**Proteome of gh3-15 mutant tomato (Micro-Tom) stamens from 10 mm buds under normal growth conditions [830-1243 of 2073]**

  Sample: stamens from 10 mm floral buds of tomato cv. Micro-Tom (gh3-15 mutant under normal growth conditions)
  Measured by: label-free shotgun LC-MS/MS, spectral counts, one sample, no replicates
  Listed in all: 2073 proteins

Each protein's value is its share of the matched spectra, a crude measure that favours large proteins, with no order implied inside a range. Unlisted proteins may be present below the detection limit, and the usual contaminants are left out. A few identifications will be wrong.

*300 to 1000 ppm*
id	description
2-CP1	thioredoxin-dependent peroxiredoxin
A0A097PKA6	Homoserine kinase
A0A3Q7E8E1	Uncharacterized protein
A0A3Q7EIB2	Bifunctional inhibitor/plant lipid transfer protein/seed storage helical domain-containing protein
A0A3Q7EK95	3-hydroxyisobutyryl-CoA hydrolase
A0A3Q7ELJ8	Importin N-terminal domain-containing protein
A0A3Q7EMS3	Serine aminopeptidase S33 domain-containing protein
A0A3Q7EN57	Mitochondrial Rho GTPase
A0A3Q7ENI9	DC1 domain-containing protein
A0A3Q7EPM6	Chloride channel protein
A0A3Q7ERU3	EGF-like domain-containing protein
A0A3Q7EST3	HTH myb-type domain-containing protein
A0A3Q7EST9	Carboxypeptidase
A0A3Q7EW07	Beta-galactosidase
A0A3Q7EY91	Delta(24)-sterol reductase
A0A3Q7F1H5	Uncharacterized protein
A0A3Q7F5X6	Thioredoxin reductase
A0A3Q7F833	Protein transport protein Sec24-like At3g07100
A0A3Q7F9Y6	Geraniol 10-hydroxylase
A0A3Q7FGU8	Uncharacterized protein
A0A3Q7FH53	Short-chain dehydrogenase TIC 32, chloroplastic
A0A3Q7FHJ9	Cytochrome b5 heme-binding domain-containing protein
A0A3Q7FKF3	Eukaryotic translation initiation factor 5B
A0A3Q7FMP2	6-phosphogluconolactonase
A0A3Q7FMR2	Uncharacterized protein
A0A3Q7FQG3	phosphopyruvate hydratase
A0A3Q7FR28	MI domain-containing protein
A0A3Q7FTI8	Aminotransferase class I/classII large domain-containing protein
A0A3Q7FUD9	C3H1-type domain-containing protein
A0A3Q7G6V3	RRM domain-containing protein
A0A3Q7GB18	Inositol-pentakisphosphate 2-kinase
A0A3Q7GDD1	cysteine--tRNA ligase
A0A3Q7GH03	SEC7 domain-containing protein
A0A3Q7GHG2	Uncharacterized protein
A0A3Q7GIG7	Thioredoxin domain-containing protein
A0A3Q7GZL9	Coatomer subunit beta'
A0A3Q7GZN2	BRCT domain-containing protein
A0A3Q7H226	Eukaryotic translation initiation factor 2 subunit beta
A0A3Q7H2L1	Pathogenesis-related protein 5-like
A0A3Q7H3G4	Transmembrane 9 superfamily member
A0A3Q7H4X3	4-coumarate--CoA ligase
A0A3Q7H898	Dolichyl-diphosphooligosaccharide--protein glycosyltransferase subunit 2
A0A3Q7H8W1	L-arabinokinase
A0A3Q7HB75	NADH-cytochrome b5 reductase
A0A3Q7HCE6	Uncharacterized protein
A0A3Q7HCQ3	Clathrin light chain
A0A3Q7HG48	ATP-dependent zinc metalloprotease FTSH, chloroplastic
A0A3Q7HGG4	Pectinesterase
A0A3Q7HHA0	Uncharacterized protein
A0A3Q7HHQ5	Uncharacterized protein
A0A3Q7HV28	Uncharacterized protein
A0A3Q7HXP3	diaminopimelate epimerase
A0A3Q7I313	Uncharacterized protein
A0A3Q7I5R6	Co-chaperone protein p23
A0A3Q7I8T6	Caleosin
A0A3Q7I968	Eukaryotic translation initiation factor 3 subunit H
A0A3Q7IGQ1	RRM domain-containing protein
A0A3Q7IGT1	Methylthioribose-1-phosphate isomerase
A0A3Q7ILF6	Delta-aminolevulinic acid dehydratase
A0A3Q7IPN0	factor independent urate hydroxylase
A0A3Q7IPT1	SPX domain-containing protein
A0A3Q7IRG5	inorganic diphosphatase
A0A3Q7IT31	Dihydrolipoamide acetyltransferase component of pyruvate dehydrogenase complex
A0A3Q7J166	Cupin type-1 domain-containing protein
A0A3Q7J1E9	AIG1-type G domain-containing protein
A0A3Q7J3A4	STAS domain-containing protein
A0A3Q7J4Q6	Enoyl reductase (ER) domain-containing protein
A0A3Q7JSD6	Purple acid phosphatase
A0A3Q7JW47	Uncharacterized protein
A0A3Q7JX44	ATP synthase delta chain, chloroplastic
A0AA51NG35	Calreticulin
ABCF4	ABC transporter F family member 4
AGP-S2	Glucose-1-phosphate adenylyltransferase
AS	argininosuccinate lyase
atpF	ATP synthase subunit b, chloroplastic
BCCP1	Biotin carboxyl carrier protein of acetyl-CoA carboxylase
cat2	Catalase
CD4A	ATP-dependent Clp protease ATP-binding subunit ClpA homolog CD4A, chloroplastic
CSN3	COP9 signalosome complex subunit 3
CTOMT1	Cathecol O-methyltransferase 1
CYP51	sterol 14alpha-demethylase
CYP77A19	Cytochrome P450 7719
CYP77A20	Cytochrome P450 77 A20
DHQS	3-dehydroquinate synthase, chloroplastic
FKBP62b	peptidylprolyl isomerase
gluII	Probable glucan 1,3-alpha-glucosidase
H1	Histone H1
HDR	4-hydroxy-3-methylbut-2-enyl diphosphate reductase
HSC-I	Heat shock cognate 70 kDa protein 1
K4CWC4	PR10 protein
LEA14	Late embryogenesis (Lea)-like protein
LeSSR1	Succinic semialdehyde reductase isofom1
LOC101055519	alanine--glyoxylate transaminase
LOC101244022	Arf-GAP domain-containing protein
LOC101244119	Dienelactone hydrolase domain-containing protein
LOC101244420	glutamate--tRNA ligase
LOC101244443	AMP-dependent synthetase/ligase domain-containing protein
LOC101244496	trans-cinnamate 4-monooxygenase
LOC101244563	Alpha-L-arabinofuranosidase B arabinose-binding domain-containing protein
LOC101245000	DUF1682 domain-containing protein
LOC101245021	Translocon Sec61/SecY plug domain-containing protein
LOC101245514	Methyltransferase type 11 domain-containing protein
LOC101245616	Fungal lipase-type domain-containing protein
LOC101245702	Adenylyl cyclase-associated protein
LOC101245737	Uncharacterized protein
LOC101246391	Cell division cycle protein 48 homolog
LOC101246483	Transportin-1
LOC101246830	Acyl-[acyl-carrier-protein] desaturase
LOC101247090	SGNH hydrolase-type esterase domain-containing protein
LOC101247697	Plasma membrane ATPase
LOC101248459	Nicotinate phosphoribosyltransferase
LOC101248505	UDP-glucose 4,6-dehydratase
LOC101248524	Uncharacterized protein
LOC101248584	Eukaryotic translation initiation factor 3 subunit C
LOC101248714	Eukaryotic translation initiation factor 4G
LOC101249002	Chlorophyll a-b binding protein, chloroplastic
LOC101249057	beta-ketoacyl-[acyl-carrier-protein] synthase III
LOC101249166	Aldose 1-epimerase
LOC101249670	RmlD-like substrate binding domain-containing protein
LOC101249766	Cation-transporting ATPase
LOC101249935	Aminotransferase class I/classII large domain-containing protein
LOC101250246	CBS domain-containing protein
LOC101250778	Ribosomal eL28/Mak16 domain-containing protein
LOC101250934	amidophosphoribosyltransferase
LOC101250973	Uncharacterized protein
LOC101251438	Aminotransferase class I/classII large domain-containing protein
LOC101251472	Single-stranded DNA binding protein Ssb-like OB fold domain-containing protein
LOC101251498	CBS domain-containing protein
LOC101251888	ADF-H domain-containing protein
LOC101251935	Alpha/beta hydrolase fold-3 domain-containing protein
LOC101251979	glutamine--tRNA ligase
LOC101252133	TRASH domain-containing protein
LOC101252198	Uncharacterized protein
LOC101252200	Cysteine proteinase 3
LOC101252219	Large ribosomal subunit protein eL14 domain-containing protein
LOC101252457	xanthine dehydrogenase
LOC101252470	Aminotransferase class I/classII large domain-containing protein
LOC101252846	Isovaleryl-CoA dehydrogenase, mitochondrial
LOC101253046	TTS protein
LOC101253049	Glycerol-3-phosphate dehydrogenase
LOC101253342	F-ATPase gamma subunit
LOC101253833	inorganic diphosphatase
LOC101253987	Phospholipase D
LOC101254027	40S ribosomal protein S21
LOC101254189	Outer envelope pore protein 37, chloroplastic
LOC101254719	Cytochrome P450
LOC101254756	Stress-induced protein KIN2-like
LOC101255205	3-oxoacyl-[acyl-carrier-protein] reductase
LOC101255475	CS domain-containing protein
LOC101255667	14-3-3 domain-containing protein
LOC101256232	Activator of Hsp90 ATPase AHSA1-like N-terminal domain-containing protein
LOC101256529	Tryptophan synthase
LOC101257121	60S ribosomal protein L21
LOC101257584	Probable bifunctional methylthioribulose-1-phosphate dehydratase/enolase-phosphatase E1
LOC101257751	Glucosidase 2 subunit beta
LOC101257962	Cytochrome P450 97B2, chloroplastic
LOC101258104	TPM domain-containing protein
LOC101258108	AIG1-type G domain-containing protein
LOC101258202	Coatomer subunit delta
LOC101258396	Haloacid dehalogenase-like hydrolase domain-containing protein Sgpp
LOC101258492	DNA/RNA-binding protein Alba-like domain-containing protein
LOC101258515	Uncharacterized protein
LOC101258615	Glycine cleavage system H protein
LOC101258660	Uncharacterized protein
LOC101258692	Dihydrolipoamide acetyltransferase component of pyruvate dehydrogenase complex
LOC101258804	HIT domain-containing protein
LOC101258842	Bifunctional inhibitor/plant lipid transfer protein/seed storage helical domain-containing protein
LOC101259236	Asparagine synthetase [glutamine-hydrolyzing]
LOC101259706	Calcineurin-like phosphoesterase domain-containing protein
LOC101260377	Importin N-terminal domain-containing protein
LOC101260659	NADH-ubiquinone oxidoreductase 21kDa subunit N-terminal domain-containing protein
LOC101261178	TBCC domain-containing protein 1
LOC101261231	SH3 domain-containing protein
LOC101261290	40S ribosomal protein S25
LOC101261404	Rho GDP-dissociation inhibitor 1
LOC101261439	Methyltransferase
LOC101261704	Fumarylacetoacetase
LOC101261940	Importin subunit alpha
LOC101262213	FAD-binding FR-type domain-containing protein
LOC101262700	Fructose-1,6-bisphosphatase, cytosolic
LOC101262805	PLAT domain-containing protein
LOC101262925	Succinate dehydrogenase subunit 6, mitochondrial
LOC101263071	26S proteasome non-ATPase regulatory subunit 4 homolog
LOC101263147	ATP citrate synthase
LOC101263420	DNA/RNA-binding protein Alba-like domain-containing protein
LOC101263464	Pre-mRNA-processing factor 19
LOC101263496	ADP,ATP carrier protein
LOC101263797	Uncharacterized protein
LOC101264027	Coatomer subunit alpha
LOC101264108	Polyadenylate-binding protein
LOC101264227	Uncharacterized protein
LOC101264287	K Homology domain-containing protein
LOC101264358	UspA domain-containing protein
LOC101264521	Methyltransferase PMT26
LOC101264734	Subtilisin-like protease
LOC101264774	2-hydroxyacyl-CoA lyase
LOC101265457	GrpE protein homolog
LOC101265497	B12D protein
LOC101265618	glucan endo-1,3-beta-D-glucosidase
LOC101265626	Uncharacterized protein
LOC101265912	Transmembrane 9 superfamily member
LOC101266633	Proteasome subunit alpha type
LOC101266643	beta-glucosidase
LOC101266955	Eukaryotic translation initiation factor 3 subunit K
LOC101266991	Clathrin light chain
LOC101267668	ACT domain-containing protein ACR
LOC101267704	Uncharacterized protein
LOC101267774	Chlorophyll a-b binding protein, chloroplastic
LOC101267829	NAD(P)-binding domain-containing protein
LOC101267850	Amidase domain-containing protein
LOC101268044	Ferredoxin--NADP reductase, chloroplastic
LOC101268249	phosphoribosylformylglycinamidine synthase
LOC101268295	Imidazole glycerol phosphate synthase hisHF
LOC101268581	Tudor domain-containing protein
LOC104645427	Beta-galactosidase
LOC543751	N-acyl-aliphatic-L-amino acid amidohydrolase
LOC544001	Uncharacterized protein
LOC544064	RRM domain-containing protein
LOC544298	Glutaredoxin domain-containing protein
MAPK16	mitogen-activated protein kinase
mdh	Malate dehydrogenase
nad7	NADH dehydrogenase [ubiquinone] iron-sulfur protein 2
NAGPR	Probable N-acetyl-gamma-glutamyl-phosphate reductase, chloroplastic
P37218	Histone H1
PAD1	Proteasome subunit alpha type-7
PDS	15-cis-phytoene desaturase, chloroplastic/chromoplastic
PMM	Phosphomannomutase
PMT4	Polyol transporter 5-like
PP2Ac1	Serine/threonine-protein phosphatase
psaC	Photosystem I iron-sulfur center
Q41350	Osmotin-like protein
Q944F3	non-reducing end alpha-L-arabinofuranosidase
RanBP1	Ran binding protein-1
RPL38	Large ribosomal subunit protein eL38
SAM1	S-adenosylmethionine synthase 1
SCOA	Succinate--CoA ligase [ADP-forming] subunit alpha-1, mitochondrial
SPM1	spermidine synthase
TFT10	14-3-3 protein 10
TFT5	14-3-3 protein 5
TFT8	14-3-3 protein 8
TPLD	Phospholipase D
TPP3	Flower-specific gamma-thionin-like protein/acidic protein

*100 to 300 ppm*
id	protein
A0A3Q7E890	FAS1 domain-containing protein
A0A3Q7EH43	non-specific serine/threonine protein kinase
A0A3Q7EMP9	Translation elongation factor EF1B beta/delta subunit guanine nucleotide exchange domain-containing protein
A0A3Q7ESN2	Alpha/beta hydrolase fold-3 domain-containing protein
A0A3Q7F0R1	Uncharacterized protein
A0A3Q7F1Y7	K Homology domain-containing protein
A0A3Q7F3D3	Uncharacterized protein
A0A3Q7F9M7	Large ribosomal subunit protein bL12c
A0A3Q7FAX1	UBC core domain-containing protein
A0A3Q7FBR1	methylmalonate-semialdehyde dehydrogenase (CoA acylating)
A0A3Q7FD22	Neutral ceramidase
A0A3Q7FFV1	GYF domain-containing protein
A0A3Q7FK03	SAM domain-containing protein
A0A3Q7FU35	Chlorophyll a-b binding protein, chloroplastic
A0A3Q7FU76	Uncharacterized protein
A0A3Q7FVH6	GDP-mannose 4,6-dehydratase
A0A3Q7FWR8	Auxin-responsive protein
A0A3Q7FX22	Malic enzyme
A0A3Q7G500	Cytochrome c oxidase subunit 6b-1
A0A3Q7G5L4	W2 domain-containing protein
A0A3Q7G6N7	SCP2 domain-containing protein
A0A3Q7G7Y1	Fibronectin type III-like domain-containing protein
A0A3Q7H4P9	protein-disulfide reductase
A0A3Q7H8D5	Heparanase-like protein 2
A0A3Q7HAB9	Pentacotripeptide-repeat region of PRORP domain-containing protein
A0A3Q7HCI1	Bifunctional inhibitor/plant lipid transfer protein/seed storage helical domain-containing protein
A0A3Q7HCU2	UDP-glucose 4-epimerase
A0A3Q7HFW0	DEK-C domain-containing protein
A0A3Q7HI26	Protein disulfide-isomerase
A0A3Q7HQH3	Tryptophan--tRNA ligase, cytoplasmic
A0A3Q7HRS0	Eukaryotic translation initiation factor 4G
A0A3Q7HU18	NAP1-related protein 2
A0A3Q7HVQ8	glutathione transferase
A0A3Q7IAL8	BED-type domain-containing protein
A0A3Q7IB13	Proteasome alpha-type subunits domain-containing protein
A0A3Q7IIS9	Non-specific lipid-transfer protein
A0A3Q7IQE6	ACT domain-containing protein
A0A3Q7IRF8	glutamine synthetase
A0A3Q7IRR8	Isocitrate dehydrogenase
A0A3Q7ISK0	RRM domain-containing protein
A0A3Q7IV37	Uncharacterized protein
A0A3Q7J0Q3	Uncharacterized protein
A0A3Q7J2M6	Cell wall hydroxyproline-rich glycoprotein
A0A3Q7JAZ2	Glutathione peroxidase
AGO5	AGO5
AO1	indole-3-acetaldehyde oxidase
ASH1	Acylsugar acylhydrolase 1
atp4	ATP synthase protein MI25
CAB13	Chlorophyll a-b binding protein 13, chloroplastic
CAB6A	Chlorophyll a-b binding protein 6A, chloroplastic
CAB8	Chlorophyll a-b binding protein 8, chloroplastic
CALM1	Calmodulin
E4	Peptide methionine sulfoxide reductase
eIFiso4E	Eukaryotic translation initiation factor isoform 4E
FBA1	Fructose-bisphosphate aldolase
FESOD	Superoxide dismutase
GME1	GDP-mannose 3',5'-epimerase
GSH1	Glutamate--cysteine ligase, chloroplastic
Hsc70	Hsc70
ICDH1	Isocitrate dehydrogenase
LeRab1C	Small GTP-binding protein
LOC101243858	Uncharacterized protein
LOC101243905	Peroxiredoxin Q, chloroplastic
LOC101244105	Leucine-rich repeat-containing N-terminal plant-type domain-containing protein
LOC101244118	procollagen-proline 4-dioxygenase
LOC101245421	Photosystem I reaction center subunit III
LOC101245471	Uncharacterized protein
LOC101245491	G3BP-like protein
LOC101245542	Rho-GAP domain-containing protein
LOC101245618	glucomannan 4-beta-mannosyltransferase
LOC101245654	PCI domain-containing protein
LOC101245856	RRM domain-containing protein
LOC101245945	Alpha-galactosidase
LOC101246311	UDP-glucose 6-dehydrogenase
LOC101246562	DnaJ protein ERDJ3B
LOC101247891	Acetolactate synthase
LOC101248409	Ubiquitin thioesterase OTU
LOC101248760	U2A'/phosphoprotein 32 family A C-terminal domain-containing protein
LOC101248942	NADH:ubiquinone oxidoreductase-like 20kDa subunit domain-containing protein
LOC101249173	Uncharacterized protein
LOC101249254	Large ribosomal subunit protein uL6 alpha-beta domain-containing protein
LOC101249344	PCI domain-containing protein
LOC101250314	Hexosyltransferase
LOC101250600	Large ribosomal subunit protein uL6 N-terminal domain-containing protein
LOC101250630	Stress-related protein
LOC101250808	Small ribosomal subunit protein uS2
LOC101251044	Uncharacterized protein
LOC101251338	ADF-H domain-containing protein
LOC101251351	Protein TIC 40, chloroplastic
LOC101251452	Uncharacterized protein
LOC101251630	RNA helicase
LOC101251804	Ribosomal protein eL8/eL30/eS12/Gadd45 domain-containing protein
LOC101251946	MORF/ORRM1/DAG-like MORF domain-containing protein
LOC101253126	3-hydroxyisobutyryl-CoA hydrolase
LOC101253793	Pollen Ole e 1 allergen and extensin family protein
LOC101254053	GTP-binding protein
LOC101254941	SEC7 domain-containing protein
LOC101254952	SEC1 family transport protein SLY1
LOC101255048	Mitochondrial import inner membrane translocase subunit
LOC101255071	Peptidyl-prolyl cis-trans isomerase
LOC101255947	Eukaryotic translation initiation factor 3 subunit F
LOC101256002	Protein INVOLVED IN DE NOVO 2
LOC101256357	Ras-related protein RABA1f
LOC101256394	Proteasome subunit beta
LOC101257014	Diacylglycerol kinase
LOC101257443	Uncharacterized protein
LOC101257607	Pentacotripeptide-repeat region of PRORP domain-containing protein
LOC101257731	SCP domain-containing protein
LOC101258533	Stress-induced protein KIN2-like
LOC101258606	Histone-lysine N-methyltransferase, H3 lysine-9 specific SUVH1
LOC101258756	sterol 3beta-glucosyltransferase
LOC101258765	2Fe-2S ferredoxin-type domain-containing protein
LOC101258934	NAD(P)H-hydrate epimerase
LOC101259408	C2 domain-containing protein
LOC101259522	Pentacotripeptide-repeat region of PRORP domain-containing protein
LOC101259629	MPN domain-containing protein
LOC101259821	type I protein arginine methyltransferase
LOC101259974	Protoporphyrinogen oxidase
LOC101260331	S-formylglutathione hydrolase
LOC101260592	Carboxypeptidase
LOC101261389	Uncharacterized protein
LOC101261426	Pectinesterase
LOC101261457	Cytochrome b5 heme-binding domain-containing protein
LOC101262088	Uncharacterized protein
LOC101262509	PLAT domain-containing protein
LOC101263391	Hydroxyphenylpyruvate reductase
LOC101263423	Glycolipid transfer protein domain-containing protein
LOC101263479	RRM domain-containing protein
LOC101263553	Ras-related protein Rab7
LOC101263807	spermidine synthase
LOC101263844	UTP--glucose-1-phosphate uridylyltransferase
LOC101263879	3-hydroxyisobutyryl-CoA hydrolase
LOC101264059	40S ribosomal protein S8
LOC101264112	2-oxoglutarate dehydrogenase, mitochondrial
LOC101264666	Uncharacterized protein
LOC101264752	ADF-H domain-containing protein
LOC101265236	Aminotransferase class I/classII large domain-containing protein
LOC101265667	Coatomer subunit beta
LOC101266035	Small ribosomal subunit protein uS17 N-terminal domain-containing protein
LOC101266139	O-fucosyltransferase family protein
LOC101266635	Methyltransferase
LOC101266683	NTF2 domain-containing protein
LOC101266720	60S ribosomal protein L34
LOC101266871	60S ribosomal protein L3
LOC101267287	phosphoglucomutase (alpha-D-glucose-1,6-bisphosphate-dependent)
LOC101267359	Adenylyl cyclase-associated protein
LOC101267652	Uncharacterized protein
LOC101267841	Probable glutamyl endopeptidase, chloroplastic
LOC101267980	Uncharacterized protein
LOC101268196	MPN domain-containing protein
LOC101268541	NAD(P)-binding domain-containing protein
LOC101268548	Enoyl reductase (ER) domain-containing protein
LOC101268590	dihydrolipoyllysine-residue succinyltransferase
LOC101268701	Small ubiquitin-related modifier
LOC101268719	60S ribosomal protein L36
LOC101268785	Dihydroorotate dehydrogenase (quinone), mitochondrial
LOC101268869	soluble epoxide hydrolase
LOC544144	Cysteine proteinase
LTC	Cysteine proteinase inhibitor
MAN2	Mannan endo-1,4-beta-mannosidase 2
MSRA4	Peptide methionine sulfoxide reductase
OEE1	Oxygen-evolving enhancer protein 1, chloroplastic
OPR3	12-oxophytodienoate reductase 3
OTC	ornithine carbamoyltransferase
PAP1	Purple acid phosphatase
PETE	Plastocyanin, chloroplastic
POR	NADPH-protochlorophyllide oxidoreductase
PP5	Serine/threonine-protein phosphatase 5
psaA	Photosystem I P700 chlorophyll a apoprotein A1
PSBS	Photosystem II 22 kDa protein, chloroplastic
Q7XZS6	Glutathione peroxidase
tft4	14-3-3 protein